LONRF3, LON peptidase N-terminal domain and RING finger protein 3 in Homo sapiens

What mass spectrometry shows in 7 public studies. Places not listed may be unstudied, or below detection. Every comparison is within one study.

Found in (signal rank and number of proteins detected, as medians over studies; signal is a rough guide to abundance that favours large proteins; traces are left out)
lymphoma cell lines	rank 4300 of 9100 (1 study)
aortic smooth muscle cells	rank 3500 of 5300 (1 study)
A549 cells	rank 5200 of 8800 (2 studies)

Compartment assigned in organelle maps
nucleus	NCI-H2009 cells

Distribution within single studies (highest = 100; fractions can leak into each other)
RCH-ACV cells 100, 697 cells 72, NALM-16 cells 52, MOLT-16 cells 33, down to LC4-1 cells 8

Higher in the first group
IFN-γ (48 h) vs no IFN-γ, both with PTP4A1 siRNA [human NCI-H1944 lung adenocarcinoma cells]: 1.4-fold (n=3)

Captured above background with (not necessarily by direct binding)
TurboID-TRIM52 pull-down vs TurboID-EGFP pull-down, both with epoxomicin [streptavidin pull-downs of biotinylated proteins from human RKO cells expressing TurboID-TRIM52 vs streptavidin pull-downs of biotinylated proteins from human RKO cells expressing TurboID-EGFP]: quantified only in TRIM52 epoxomicin (n=3)